PF3D7_1113100 – Protein tyrosine phosphatase, Plasmodium falciparum

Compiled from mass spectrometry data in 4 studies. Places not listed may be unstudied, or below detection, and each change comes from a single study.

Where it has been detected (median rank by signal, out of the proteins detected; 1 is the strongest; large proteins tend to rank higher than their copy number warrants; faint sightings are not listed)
asexual blood stage (Plasmodium falciparum with Homo sapiens) — no. 1100 of 5900 (1 study)
gametocytes — no. 1200 of 4700 (1 study)
cultured cells — no. 1200 of 3800 (2 studies, 710 to 1600)
cultured cells (Plasmodium falciparum with Homo sapiens) — no. 960 of 2500 (1 study)

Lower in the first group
GID1 knockout vs wild type, in Plasmodium falciparum parasites in cultured human red blood cells, whole cell lysate: 1.9x (n=5)
GID2 knockout vs wild type, in Plasmodium falciparum parasites in cultured human red blood cells, whole cell lysate: 1.7x (n=5)